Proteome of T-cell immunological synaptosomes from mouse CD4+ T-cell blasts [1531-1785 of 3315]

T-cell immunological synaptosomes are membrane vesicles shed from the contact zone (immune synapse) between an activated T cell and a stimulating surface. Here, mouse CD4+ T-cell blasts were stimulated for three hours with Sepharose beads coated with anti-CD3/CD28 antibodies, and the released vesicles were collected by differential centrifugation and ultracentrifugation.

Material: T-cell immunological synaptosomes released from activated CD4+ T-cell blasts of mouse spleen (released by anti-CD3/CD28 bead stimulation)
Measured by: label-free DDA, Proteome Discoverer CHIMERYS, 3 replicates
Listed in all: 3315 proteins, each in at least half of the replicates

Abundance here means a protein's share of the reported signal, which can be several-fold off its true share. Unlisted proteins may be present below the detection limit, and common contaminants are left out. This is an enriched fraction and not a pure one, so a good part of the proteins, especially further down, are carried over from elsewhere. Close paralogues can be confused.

1531. Ube2i SUMO-conjugating enzyme UBC9 [P63280]: 25 ppm, usual location: nucleus and cytoplasm
1532. Sdha Succinate dehydrogenase [ubiquinone] flavoprotein subunit, mitochondrial [Q8K2B3]: 25 ppm, usual location: mitochondrion
1533. Sh2d3c SH2 domain-containing protein 3C [Q9QZS8]: 25 ppm, usual location: cytoplasm and cell membrane
1534. Uhrf1 E3 ubiquitin-protein ligase UHRF1 [Q8VDF2]: 25 ppm, usual location: nucleus
1535. Vrk1 Serine/threonine-protein kinase VRK1 [Q80X41]: 25 ppm, detected in 2 of 3, usual location: nucleus and cytoplasm
1536. Psma2 Proteasome subunit alpha type-2 [P49722]: 25 ppm, usual location: cytoplasm and nucleus
1537. Myg1 MYG1 exonuclease [Q9JK81]: 25 ppm, usual location: nucleus and nucleoplasm
1538. Por NADPH--cytochrome P450 reductase [P37040]: 25 ppm, usual location: endoplasmic reticulum
1539. Tubgcp2 Gamma-tubulin complex component 2 [Q921G8]: 25 ppm, usual location: cytoplasm and cytoskeleton
1540. Rab18 Ras-related protein Rab-18 [P35293]: 25 ppm, usual location: endoplasmic reticulum and Golgi
1541. Milr1 Allergin-1 [Q3TB92]: 25 ppm, usual location: cell membrane and secreted
1542. Zfp36l1 mRNA decay activator protein ZFP36L1 [P23950]: 25 ppm, usual location: nucleus and cytoplasm
1543. Csde1 Cold shock domain-containing protein E1 [Q91W50]: 25 ppm, usual location: cytoplasm and stress granule
1544. Cmtm7 CKLF-like MARVEL transmembrane domain-containing protein 7 [Q9ESD6]: 25 ppm, usual location: membrane
1545. Apobec3 DNA dC->dU-editing enzyme APOBEC-3 [Q99J72]: 25 ppm, usual location: cytoplasm
1546. Psmb6 Proteasome subunit beta type-6 [Q60692]: 25 ppm, usual location: cytoplasm and nucleus
1547. Dnajb1 DnaJ homolog subfamily B member 1 [Q9QYJ3]: 25 ppm, usual location: cytoplasm and nucleus
1548. Sfxn1 Sideroflexin-1 [Q99JR1]: 25 ppm, usual location: mitochondrion
1549. Ccdc50 Coiled-coil domain-containing protein 50 [Q810U5]: 25 ppm, usual location: cytoplasm
1550. Snx3 Sorting nexin-3 [O70492]: 25 ppm, usual location: early endosome and cytoplasmic vesicle
1551. Afg3l1 Mitochondrial inner membrane m-AAA protease component AFG3L1 [Q920A7]: 25 ppm, usual location: mitochondrion
1552. Pip4k2b Phosphatidylinositol 5-phosphate 4-kinase type-2 beta [Q80XI4]: 25 ppm, usual location: endoplasmic reticulum and cell membrane
1553. Ankrd44 Serine/threonine-protein phosphatase 6 regulatory ankyrin repeat subunit B [B2RXR6]: 25 ppm
1554. Mrm1 rRNA methyltransferase 1, mitochondrial [Q99J25]: 24 ppm, usual location: mitochondrion
1555. Tpr Nucleoprotein TPR [F6ZDS4]: 24 ppm, usual location: nucleus and nuclear pore complex
1556. Dkc1 H/ACA ribonucleoprotein complex subunit DKC1 [Q9ESX5]: 24 ppm, usual location: nucleus and nucleolus
1557. Ssr1 Translocon-associated protein subunit alpha [Q9CY50]: 24 ppm, usual location: endoplasmic reticulum
1558. Slc28a2 Sodium/nucleoside cotransporter 2 [O88627]: 24 ppm, usual location: membrane and apicolateral cell membrane
1559. Skp1 S-phase kinase-associated protein 1 [Q9WTX5]: 24 ppm
1560. Picalm Phosphatidylinositol-binding clathrin assembly protein [Q7M6Y3]: 24 ppm, usual location: cell membrane and membrane
1561. Mitd1 MIT domain-containing protein 1 [Q8VDV8]: 24 ppm, usual location: late endosome membrane and midbody
1562. Ppp3r1 Calcineurin subunit B type 1 [Q63810]: 24 ppm, usual location: cytoplasm and cytosol
1563. Ldb1 LIM domain-binding protein 1 [P70662]: 24 ppm, usual location: nucleus
1564. Ppp6r3 Serine/threonine-protein phosphatase 6 regulatory subunit 3 [Q922D4]: 24 ppm, usual location: cytoplasm and nucleus
1565. Crmp1 Dihydropyrimidinase-related protein 1 [P97427]: 24 ppm, usual location: cytoplasm and cytoskeleton
1566. Arl6ip5 PRA1 family protein 3 [Q8R5J9]: 24 ppm, usual location: endoplasmic reticulum and cell membrane
1567. Nasp Nuclear autoantigenic sperm protein [Q99MD9]: 24 ppm, usual location: cytoplasm and nucleus
1568. Trip4 Activating signal cointegrator 1 [Q9QXN3]: 24 ppm, usual location: nucleus and cytoplasm
1569. S100a13 Protein S100-A13 [P97352]: 24 ppm, usual location: cytoplasm and secreted
1570. Vps4a Vacuolar protein sorting-associated protein 4A [Q8VEJ9]: 24 ppm, usual location: late endosome membrane and midbody
1571. Cdk2 Cyclin-dependent kinase 2 [P97377]: 24 ppm, usual location: cytoplasm and cytoskeleton
1572. Hsph1 Heat shock protein 105 kDa [Q61699]: 24 ppm, usual location: cytoplasm and nucleus
1573. Eps15 Epidermal growth factor receptor substrate 15 [P42567]: 24 ppm, usual location: cytoplasm and cell membrane
1574. Arfip1 Arfaptin-1 [G5E8V9]: 24 ppm, usual location: Golgi
1575. Srbd1 S1 RNA-binding domain-containing protein 1 [Q497V5]: 24 ppm
1576. F2r Proteinase-activated receptor 1 [P30558]: 24 ppm, usual location: cell membrane
1577. Snx17 Sorting nexin-17 [Q8BVL3]: 24 ppm, usual location: cytoplasm and early endosome
1578. Ska1 SKA complex subunit 1 [Q9CPV1]: 24 ppm, usual location: cytoplasm and cytoskeleton
1579. Ppih Peptidyl-prolyl cis-trans isomerase H [Q9D868]: 24 ppm, usual location: nucleus and cytoplasm
1580. Abcf1 ATP-binding cassette sub-family F member 1 [Q6P542]: 24 ppm, usual location: cytoplasm and nucleus
1581. Rps27 Small ribosomal subunit protein eS27 [Q6ZWU9]: 24 ppm, usual location: cytoplasm and nucleus
1582. Slc39a14 Metal cation symporter ZIP14 [Q75N73]: 24 ppm, usual location: cell membrane and apical cell membrane
1583. Erp44 Endoplasmic reticulum resident protein 44 [Q9D1Q6]: 24 ppm, usual location: endoplasmic reticulum
1584. Exoc3 Exocyst complex component 3 [Q6KAR6]: 24 ppm, usual location: cytoplasm and perinuclear region
1585. Chmp1b2 Charged multivesicular body protein 1B2 [Q9CQD4]: 23 ppm, usual location: cytoplasm and cytosol
1586. Prdx5 Peroxiredoxin-5, mitochondrial [P99029]: 23 ppm, usual location: mitochondrion and cytoplasm
1587. Rab6a Ras-related protein Rab-6A [P35279]: 23 ppm, usual location: Golgi and cytoplasmic vesicle
1588. Sec61a1 Protein transport protein Sec61 subunit alpha isoform 1 [P61620]: 23 ppm, usual location: endoplasmic reticulum
1589. Gsdmd Gasdermin-D [Q9D8T2]: 23 ppm, usual location: cytoplasm and cytosol
1590. Qars1 Glutamine--tRNA ligase [Q8BML9]: 23 ppm, usual location: cytoplasm and cytosol
1591. Nmral1 NmrA-like family domain-containing protein 1 [Q8K2T1]: 23 ppm, usual location: cytoplasm and perinuclear region
1592. Bcat2 Branched-chain-amino-acid aminotransferase, mitochondrial [O35855]: 23 ppm, usual location: mitochondrion
1593. Farsa Phenylalanine--tRNA ligase alpha subunit [Q8C0C7]: 23 ppm, usual location: cytoplasm
1594. Macf1 Microtubule-actin cross-linking factor 1, isoforms 1/2/3/4 [Q9QXZ0]: 23 ppm, usual location: cytoplasm and cytoskeleton
1595. Hcfc1 Host cell factor 1 [Q61191]: 23 ppm, usual location: nucleus and cytoplasm
1596. Pacc1 Proton-activated chloride channel [Q9D771]: 23 ppm, usual location: cell membrane
1597. Il7r Interleukin-7 receptor subunit alpha [P16872]: 23 ppm, usual location: membrane
1598. Anapc4 Anaphase-promoting complex subunit 4 [Q91W96]: 23 ppm, usual location: nucleus
1599. Itsn2 Intersectin-2 [Q9Z0R6]: 23 ppm, usual location: cytoplasm
1600. Unc45a Protein unc-45 homolog A [Q99KD5]: 23 ppm, usual location: cytoplasm and perinuclear region
1601. Atp10a Phospholipid-transporting ATPase VA [O54827]: 23 ppm, usual location: cell membrane and endoplasmic reticulum
1602. Nln Neurolysin, mitochondrial [Q91YP2]: 23 ppm, usual location: mitochondrion and cytoplasm
1603. Neil3 Endonuclease 8-like 3 [Q8K203]: 23 ppm, usual location: nucleus and chromosome
1604. Lman1 Protein ERGIC-53 [Q9D0F3]: 23 ppm, usual location: endoplasmic reticulum and Golgi
1605. Rnf114 E3 ubiquitin-protein ligase RNF114 [Q9ET26]: 23 ppm, usual location: cytoplasm and nucleus
1606. Upf2 Regulator of nonsense transcripts 2 [A2AT37]: 23 ppm, usual location: cytoplasm and perinuclear region
1607. Hnrnpab Heterogeneous nuclear ribonucleoprotein A/B [Q99020]: 23 ppm, usual location: nucleus and cytoplasm
1608. IntS13 Integrator complex subunit 13 [Q8QZV7]: 23 ppm, usual location: nucleus and cytoplasm
1609. Cdc23 Cell division cycle protein 23 homolog [Q8BGZ4]: 23 ppm
1610. Mtrex Exosome RNA helicase MTR4 [Q9CZU3]: 23 ppm, usual location: nucleus and nucleoplasm
1611. Lgals3 Galectin-3 [P16110]: 22 ppm, usual location: cytoplasm and nucleus
1612. Nono Non-POU domain-containing octamer-binding protein [Q99K48]: 22 ppm, usual location: nucleus and nucleolus
1613. Gtpbp1 GTP-binding protein 1 [O08582]: 22 ppm, usual location: cytoplasm
1614. Dcun1d3 DCN1-like protein 3 [Q8K0V2]: 22 ppm, usual location: cell membrane and cytoplasm
1615. Snrpb Small nuclear ribonucleoprotein-associated protein B [P27048]: 22 ppm, usual location: cytoplasm and cytosol
1616. Pkp2 Plakophilin-2 [Q9CQ73]: 22 ppm, usual location: nucleus and cell junction
1617. Pola2 DNA polymerase alpha subunit B [P33611]: 22 ppm, usual location: nucleus
1618. Pigt GPI-anchor transamidase component PIGT [Q8BXQ2]: 22 ppm, detected in 2 of 3, usual location: endoplasmic reticulum
1619. Setd1a Histone-lysine N-methyltransferase SETD1A [E9PYH6]: 22 ppm, usual location: nucleus and chromosome
1620. Atp8b2 Phospholipid-transporting ATPase ID [P98199]: 22 ppm, usual location: cell membrane and endoplasmic reticulum
1621. Tlr1 Toll-like receptor 1 [Q9EPQ1]: 22 ppm, usual location: cell membrane and cytoplasmic vesicle
1622. Eps15l1 Epidermal growth factor receptor substrate 15-like 1 [Q60902]: 22 ppm, usual location: cell membrane and nucleus
1623. Exoc7 Exocyst complex component 7 [O35250]: 22 ppm, usual location: cytoplasm and cytosol
1624. Traf7 E3 ubiquitin-protein ligase TRAF7 [Q922B6]: 22 ppm, usual location: cytoplasmic vesicle and cytoplasm
1625. G3bp1 Ras GTPase-activating protein-binding protein 1 [P97855]: 22 ppm, usual location: cytoplasm and cytosol
1626. Shkbp1 SH3KBP1-binding protein 1 [Q6P7W2]: 22 ppm, usual location: lysosome
1627. Mob2 MOB kinase activator 2 [Q8VI63]: 22 ppm, usual location: nucleus and cytoplasm
1628. Arhgap25 Rho GTPase-activating protein 25 [Q8BYW1]: 22 ppm
1629. Fkbp5 Peptidyl-prolyl cis-trans isomerase FKBP5 [Q64378]: 22 ppm, usual location: cytoplasm and nucleus
1630. Atp2a3 Sarcoplasmic/endoplasmic reticulum calcium ATPase 3 [Q64518]: 22 ppm, usual location: endoplasmic reticulum and sarcoplasmic reticulum membrane
1631. Hvcn1 Voltage-gated hydrogen channel 1 [Q3U2S8]: 22 ppm, usual location: cell membrane and apical cell membrane
1632. Mapkapk2 MAP kinase-activated protein kinase 2 [P49138]: 22 ppm, usual location: cytoplasm and nucleus
1633. Gdi1 Rab GDP dissociation inhibitor alpha [P50396]: 22 ppm, usual location: cytoplasm and Golgi
1634. Tecr Very-long-chain enoyl-CoA reductase [Q9CY27]: 22 ppm, usual location: endoplasmic reticulum
1635. Isyna1 Inositol-3-phosphate synthase 1 [Q9JHU9]: 22 ppm, usual location: cytoplasm
1636. Sypl1 Synaptophysin-like protein 1 [O09117]: 22 ppm, usual location: cytoplasmic vesicle membrane and melanosome
1637. Ube3d E3 ubiquitin-protein ligase E3D [Q8BX13]: 21 ppm, usual location: cytoplasm
1638. Lrrc8d Volume-regulated anion channel subunit LRRC8D [Q8BGR2]: 21 ppm, usual location: cell membrane and endoplasmic reticulum
1639. Fmnl3 Formin-like protein 3 [Q6ZPF4]: 21 ppm, usual location: cytoplasm and cell membrane
1640. Fcho1 F-BAR domain only protein 1 [Q8K285]: 21 ppm, usual location: membrane and clathrin-coated pit
1641. Otulin Ubiquitin thioesterase otulin [Q3UCV8]: 21 ppm, usual location: cytoplasm
1642. Vps26b Vacuolar protein sorting-associated protein 26B [Q8C0E2]: 21 ppm, usual location: cytoplasm and membrane
1643. Rab5b Ras-related protein Rab-5B [P61021]: 21 ppm, usual location: cell membrane and early endosome membrane
1644. Spc25 Kinetochore protein Spc25 [Q3UA16]: 21 ppm, usual location: nucleus and chromosome
1645. Uqcrc1 Cytochrome b-c1 complex subunit 1, mitochondrial [Q9CZ13]: 21 ppm, usual location: mitochondrion
1646. Akt1 RAC-alpha serine/threonine-protein kinase [P31750]: 21 ppm, usual location: cytoplasm and nucleus
1647. Parp14 Protein mono-ADP-ribosyltransferase PARP14 [Q2EMV9]: 21 ppm, detected in 2 of 3, usual location: nucleus and cytoplasm
1648. Tardbp TAR DNA-binding protein 43 [Q921F2]: 21 ppm, usual location: nucleus and cytoplasm
1649. Eps8 Epidermal growth factor receptor kinase substrate 8 [Q08509]: 21 ppm, usual location: cytoplasm and cell cortex
1650. Utp20 Small subunit processome component 20 homolog [Q5XG71]: 21 ppm, usual location: nucleus and nucleolus
1651. Itga5 Integrin alpha-5 [P11688]: 21 ppm, usual location: cell membrane and cell junction
1652. Prelid1 PRELI domain-containing protein 1, mitochondrial [Q8R107]: 21 ppm, usual location: mitochondrion
1653. Zyx Zyxin [Q62523]: 21 ppm, usual location: cytoplasm and cytoskeleton
1654. Cherp Calcium homeostasis endoplasmic reticulum protein [Q8CGZ0]: 21 ppm, usual location: cytoplasm and perinuclear region
1655. Lrrc47 Leucine-rich repeat-containing protein 47 [Q505F5]: 21 ppm
1656. Xpo7 Exportin-7 [Q9EPK7]: 21 ppm, usual location: cytoplasm and nucleus
1657. Hyou1 Hypoxia up-regulated protein 1 [Q9JKR6]: 21 ppm, usual location: endoplasmic reticulum
1658. Ergic1 Endoplasmic reticulum-Golgi intermediate compartment protein 1 [Q9DC16]: 21 ppm, usual location: endoplasmic reticulum and Golgi
1659. Usp7 Ubiquitin carboxyl-terminal hydrolase 7 [Q6A4J8]: 20 ppm, usual location: nucleus and cytoplasm
1660. Uggt1 UDP-glucose:glycoprotein glucosyltransferase 1 [Q6P5E4]: 20 ppm, usual location: endoplasmic reticulum
1661. Ccnb1 G2/mitotic-specific cyclin-B1 [P24860]: 20 ppm, usual location: cytoplasm and nucleus
1662. Cnot1 CCR4-NOT transcription complex subunit 1 [Q6ZQ08]: 20 ppm, usual location: cytoplasm and p-body
1663. Ddx18 ATP-dependent RNA helicase DDX18 [Q8K363]: 20 ppm, usual location: nucleus and nucleolus
1664. Mia3 Transport and Golgi organization protein 1 homolog [Q8BI84]: 20 ppm, usual location: endoplasmic reticulum
1665. Tsn Translin [Q62348]: 20 ppm, usual location: cytoplasm and nucleus
1666. Stxbp6 Syntaxin-binding protein 6 [Q8R3T5]: 20 ppm, usual location: cytoplasm and membrane
1667. Papola Poly(A) polymerase alpha [Q61183]: 20 ppm, usual location: nucleus
1668. U2surp U2 snRNP-associated SURP motif-containing protein [Q6NV83]: 20 ppm, usual location: nucleus
1669. Mtmr3 Phosphatidylinositol-3,5-bisphosphate 3-phosphatase MTMR3 [Q8K296]: 20 ppm, usual location: cytoplasm and cytosol
1670. Idh3g Isocitrate dehydrogenase [NAD] subunit gamma 1, mitochondrial [P70404]: 20 ppm, detected in 2 of 3, usual location: mitochondrion
1671. Ripk1 Receptor-interacting serine/threonine-protein kinase 1 [Q60855]: 20 ppm, usual location: cytoplasm and cell membrane
1672. Ckap5 Cytoskeleton-associated protein 5 [A2AGT5]: 20 ppm, usual location: cytoplasm and cytoskeleton
1673. Impa2 Inositol monophosphatase 2 [Q91UZ5]: 20 ppm, usual location: cytoplasm
1674. Rhbdf2 Inactive rhomboid protein 2 [Q80WQ6]: 20 ppm, usual location: endoplasmic reticulum
1675. Sar1b Small COPII coat GTPase SAR1B [Q9CQC9]: 20 ppm, usual location: endoplasmic reticulum and Golgi
1676. Fbxo6 F-box only protein 6 [Q9QZN4]: 20 ppm, detected in 2 of 3, usual location: cytoplasm
1677. Cd2ap CD2-associated protein [Q9JLQ0]: 20 ppm, usual location: cytoplasm and cytoskeleton
1678. Nf2 Merlin [P46662]: 20 ppm, usual location: cell membrane and cell projection
1679. Zpr1 Zinc finger protein ZPR1 [Q62384]: 20 ppm, usual location: nucleus and cytoplasm
1680. Cops3 COP9 signalosome complex subunit 3 [O88543]: 20 ppm, usual location: cytoplasm and nucleus
1681. Mtch2 Mitochondrial carrier homolog 2 [Q791V5]: 20 ppm, usual location: mitochondrion
1682. Sirt7 NAD-dependent protein deacetylase sirtuin-7 [Q8BKJ9]: 20 ppm, usual location: nucleus and nucleolus
1683. Cfl2 Cofilin-2 [P45591]: 20 ppm, usual location: nucleus and cytoplasm
1684. Sytl1 Synaptotagmin-like protein 1 [Q99N80]: 20 ppm, usual location: endomembrane system and cell membrane
1685. Pycr3 Pyrroline-5-carboxylate reductase 3 [Q9DCC4]: 20 ppm, usual location: cytoplasm
1686. Lrrc59 Leucine-rich repeat-containing protein 59 [Q922Q8]: 20 ppm, usual location: microsome membrane and endoplasmic reticulum
1687. Git2 ARF GTPase-activating protein GIT2 [Q9JLQ2]: 20 ppm
1688. Lnpk Endoplasmic reticulum junction formation protein lunapark [Q7TQ95]: 19 ppm, usual location: endoplasmic reticulum
1689. Psmd4 26S proteasome non-ATPase regulatory subunit 4 [O35226]: 19 ppm
1690. Gps1 COP9 signalosome complex subunit 1 [Q99LD4]: 19 ppm, usual location: cytoplasm and nucleus
1691. Kpna1 Importin subunit alpha-5 [Q60960]: 19 ppm, usual location: cytoplasm and nucleus
1692. Selenot Thioredoxin reductase-like selenoprotein T [P62342]: 19 ppm, usual location: endoplasmic reticulum
1693. Nop56 Nucleolar protein 56 [Q9D6Z1]: 19 ppm, usual location: nucleus and nucleolus
1694. Cnbp CCHC-type zinc finger nucleic acid binding protein [P53996]: 19 ppm, usual location: nucleus and cytoplasm
1695. Hmgb1 High mobility group protein B1 [P63158]: 19 ppm, usual location: nucleus and cytoplasm
1696. Ppm1h Protein phosphatase 1H [Q3UYC0]: 19 ppm, usual location: nucleus and cytoplasm
1697. Pfdn6 Prefoldin subunit 6 [Q03958]: 19 ppm, detected in 2 of 3
1698. Cpne2 Copine-2 [P59108]: 19 ppm, usual location: cytoplasm and nucleus
1699. Usp9x Ubiquitin carboxyl-terminal hydrolase 9X [P70398]: 19 ppm, usual location: cytoplasm and cytosol
1700. Nubp1 Cytosolic Fe-S cluster assembly factor NUBP1 [Q9R060]: 19 ppm, usual location: cytoplasm and nucleus
1701. Htra4 Serine protease HTRA4 [A2RT60]: 19 ppm, usual location: secreted
1702. Smc3 Structural maintenance of chromosomes protein 3 [Q9CW03]: 19 ppm, usual location: nucleus and chromosome
1703. Surf6 Surfeit locus protein 6 [P70279]: 19 ppm, usual location: nucleus and nucleoplasm
1704. Rbm5 RNA-binding protein 5 [Q91YE7]: 19 ppm, usual location: nucleus
1705. Dnpep Aspartyl aminopeptidase [Q9Z2W0]: 19 ppm, usual location: cytoplasm
1706. Gbp7 Guanylate-binding protein 7 [Q91Z40]: 19 ppm, usual location: cytoplasmic vesicle membrane
1707. P01735 T-cell receptor beta chain V region 86T1: 19 ppm
1708. Drg1 Developmentally-regulated GTP-binding protein 1 [P32233]: 19 ppm, usual location: nucleus and cytoplasm
1709. Uqcrfs1 Cytochrome b-c1 complex subunit Rieske, mitochondrial [Q9CR68]: 19 ppm, usual location: mitochondrion
1710. Eloc Elongin-C [P83940]: 19 ppm, usual location: nucleus
1711. Ppp5c Serine/threonine-protein phosphatase 5 [Q60676]: 19 ppm, usual location: nucleus and cytoplasm
1712. Gosr2 Golgi SNAP receptor complex member 2 [O35166]: 19 ppm, usual location: Golgi and endoplasmic reticulum
1713. Myo5b Unconventional myosin-Vb [P21271]: 19 ppm, usual location: cytoplasm
1714. Crlf3 Cytokine receptor-like factor 3 [Q9Z2L7]: 19 ppm, usual location: cytoplasm
1715. Dnmt1 DNA (cytosine-5)-methyltransferase 1 [P13864]: 19 ppm, usual location: nucleus and cytoplasm
1716. Ppp6c Serine/threonine-protein phosphatase 6 catalytic subunit [Q9CQR6]: 19 ppm, usual location: mitochondrion and cytoplasm
1717. Agap2 Arf-GAP with GTPase, ANK repeat and PH domain-containing protein 2 [Q3UHD9]: 19 ppm, usual location: cytoplasm and nucleus
1718. F10 Coagulation factor X [O88947]: 19 ppm, usual location: secreted
1719. Bcat1 Branched-chain-amino-acid aminotransferase, cytosolic [P24288]: 19 ppm, usual location: cytoplasm
1720. Txndc17 Thioredoxin domain-containing protein 17 [Q9CQM5]: 19 ppm, usual location: cytoplasm
1721. Anxa1 Annexin A1 [P10107]: 19 ppm, usual location: nucleus and cytoplasm
1722. Supt6h Transcription elongation factor SPT6 [Q62383]: 19 ppm, usual location: nucleus
1723. Bicd2 Protein bicaudal D homolog 2 [Q921C5]: 19 ppm, usual location: Golgi and cytoplasm
1724. Eif1a Eukaryotic translation initiation factor 1A [Q60872]: 19 ppm, detected in 2 of 3, usual location: cytoplasm
1725. Clasp2 CLIP-associating protein 2 [Q8BRT1]: 19 ppm, usual location: cytoplasm and cytoskeleton
1726. Atp6v1c1 V-type proton ATPase subunit C 1 [Q9Z1G3]: 18 ppm, usual location: cytoplasmic vesicle and secretory vesicle
1727. Pxn Paxillin [Q8VI36]: 18 ppm, usual location: cytoplasm and cytoskeleton
1728. Agps Alkyldihydroxyacetonephosphate synthase, peroxisomal [Q8C0I1]: 18 ppm, usual location: peroxisome
1729. Ccdc88b Coiled-coil domain-containing protein 88B [Q4QRL3]: 18 ppm, usual location: membrane and cytoplasm
1730. Stx11 Syntaxin-11 [Q9D3G5]: 18 ppm, usual location: membrane and Golgi
1731. Il10rb Interleukin-10 receptor subunit beta [Q61190]: 18 ppm, usual location: membrane
1732. Chd2 Chromodomain-helicase-DNA-binding protein 2 [E9PZM4]: 18 ppm, usual location: nucleus
1733. Pip4k2c Phosphatidylinositol 5-phosphate 4-kinase type-2 gamma [Q91XU3]: 18 ppm, usual location: endoplasmic reticulum and cytoplasm
1734. Srsf3 Serine/arginine-rich splicing factor 3 [P84104]: 18 ppm, usual location: nucleus and cytoplasm
1735. Serinc1 Serine incorporator 1 [Q9QZI8]: 18 ppm, usual location: endoplasmic reticulum
1736. Yars2 Tyrosine--tRNA ligase, mitochondrial [Q8BYL4]: 18 ppm, usual location: mitochondrion
1737. Strn Striatin [O55106]: 18 ppm, usual location: cytoplasm and membrane
1738. Akt2 RAC-beta serine/threonine-protein kinase [Q60823]: 18 ppm, usual location: cytoplasm and nucleus
1739. Mup18 Major urinary protein 18 [A2BIM8]: 18 ppm, usual location: secreted
1740. Xpnpep1 Xaa-Pro aminopeptidase 1 [Q6P1B1]: 18 ppm, usual location: cytoplasm and cytosol
1741. Acadl Long-chain specific acyl-CoA dehydrogenase, mitochondrial [P51174]: 18 ppm, usual location: mitochondrion
1742. Mad1l1 Mitotic spindle assembly checkpoint protein MAD1 [Q9WTX8]: 18 ppm, usual location: nucleus and chromosome
1743. Gmds GDP-mannose 4,6 dehydratase [Q8K0C9]: 18 ppm
1744. Hexb Beta-hexosaminidase subunit beta [P20060]: 18 ppm, usual location: lysosome and cytoplasmic vesicle
1745. Ccs Copper chaperone for superoxide dismutase [Q9WU84]: 18 ppm, usual location: cytoplasm
1746. Zmiz2 Zinc finger MIZ domain-containing protein 2 [Q8CIE2]: 18 ppm, usual location: nucleus
1747. Ccdc47 PAT complex subunit CCDC47 [Q9D024]: 18 ppm, usual location: endoplasmic reticulum and rough endoplasmic reticulum membrane
1748. Cstb Cystatin-B [Q62426]: 18 ppm, usual location: cytoplasm
1749. Rrp1 Ribosomal RNA processing protein 1 homolog A [P56183]: 18 ppm, usual location: nucleus and nucleolus
1750. Nck2 Cytoplasmic protein NCK2 [O55033]: 18 ppm, usual location: cytoplasm and endoplasmic reticulum
1751. Ranbp2 E3 SUMO-protein ligase RanBP2 [Q9ERU9]: 18 ppm, usual location: nucleus and nuclear pore complex
1752. Smarcd1 SWI/SNF-related matrix-associated actin-dependent regulator of chromatin subfamily D member 1 [Q61466]: 18 ppm, usual location: nucleus
1753. Rtn4 Reticulon-4 [Q99P72]: 18 ppm, usual location: endoplasmic reticulum and cell membrane
1754. Ndufaf2 NADH dehydrogenase [ubiquinone] 1 alpha subcomplex assembly factor 2 [Q59J78]: 18 ppm, usual location: mitochondrion
1755. Pbdc1 Protein PBDC1 [Q9D0B6]: 18 ppm
1756. Aldh2 Aldehyde dehydrogenase, mitochondrial [P47738]: 18 ppm, usual location: mitochondrion
1757. D3Ertd751e UPF0462 protein C4orf33 homolog [Q8BGN2]: 18 ppm
1758. Trip12 E3 ubiquitin-protein ligase TRIP12 [G5E870]: 18 ppm, usual location: nucleus and nucleoplasm
1759. Vamp3 Vesicle-associated membrane protein 3 [P63024]: 18 ppm, usual location: early endosome membrane and recycling endosome membrane
1760. Eif4h Eukaryotic translation initiation factor 4H [Q9WUK2]: 18 ppm, usual location: cytoplasm and perinuclear region
1761. Clint1 Clathrin interactor 1 [Q99KN9]: 18 ppm, usual location: cytoplasm and perinuclear region
1762. Lrpprc Leucine-rich PPR motif-containing protein, mitochondrial [Q6PB66]: 18 ppm, usual location: mitochondrion and nucleus
1763. Anln Anillin [Q8K298]: 18 ppm, detected in 2 of 3, usual location: nucleus and cytoplasm
1764. Gimap1 GTPase IMAP family member 1 [P70224]: 18 ppm, usual location: endoplasmic reticulum and Golgi
1765. Rpa1 Replication protein A 70 kDa DNA-binding subunit [Q8VEE4]: 18 ppm, usual location: nucleus and pml body
1766. Aqr RNA helicase aquarius [Q8CFQ3]: 18 ppm, usual location: nucleus and nucleoplasm
1767. Ppp2r5c Serine/threonine-protein phosphatase 2A 56 kDa regulatory subunit gamma isoform [Q60996]: 18 ppm, usual location: nucleus and chromosome
1768. Ube2o (E3-independent) E2 ubiquitin-conjugating enzyme UBE2O [Q6ZPJ3]: 18 ppm, usual location: cytoplasm and nucleus
1769. Ddx6 Probable ATP-dependent RNA helicase DDX6 [P54823]: 18 ppm, usual location: cytoplasm and p-body
1770. Tomm40 Mitochondrial import receptor subunit TOM40 homolog [Q9QYA2]: 18 ppm, usual location: mitochondrion
1771. Diaph3 Protein diaphanous homolog 3 [Q9Z207]: 18 ppm, usual location: cytoplasm and nucleus
1772. Hsd17b12 Very-long-chain 3-oxoacyl-CoA reductase [O70503]: 18 ppm, usual location: endoplasmic reticulum
1773. Erp29 Endoplasmic reticulum resident protein 29 [P57759]: 18 ppm, usual location: endoplasmic reticulum and melanosome
1774. Gak Cyclin-G-associated kinase [Q99KY4]: 17 ppm, usual location: cytoplasm and perinuclear region
1775. Ufc1 Ubiquitin-fold modifier-conjugating enzyme 1 [Q9CR09]: 17 ppm
1776. Rad23b UV excision repair protein RAD23 homolog B [P54728]: 17 ppm, usual location: nucleus and cytoplasm
1777. Tsnax Translin-associated protein X [Q9QZE7]: 17 ppm, usual location: cytoplasm and perinuclear region
1778. Ints14 Integrator complex subunit 14 [Q8R3P6]: 17 ppm, usual location: nucleus
1779. Thumpd1 THUMP domain-containing protein 1 [Q99J36]: 17 ppm
1780. Ddx42 ATP-dependent RNA helicase DDX42 [Q810A7]: 17 ppm, usual location: cytoplasm and nucleus
1781. Ebp 3-beta-hydroxysteroid-Delta(8),Delta(7)-isomerase [P70245]: 17 ppm, detected in 2 of 3, usual location: endoplasmic reticulum and nucleus
1782. Uso1 General vesicular transport factor p115 [Q9Z1Z0]: 17 ppm, usual location: cytoplasm and cytosol
1783. Supt5h Transcription elongation factor SPT5 [O55201]: 17 ppm, usual location: nucleus
1784. Prrc2c Protein PRRC2C [Q3TLH4]: 17 ppm, usual location: cytoplasm and stress granule
1785. Crlf2 Cytokine receptor-like factor 2 [Q8CII9]: 17 ppm, usual location: cell membrane and secreted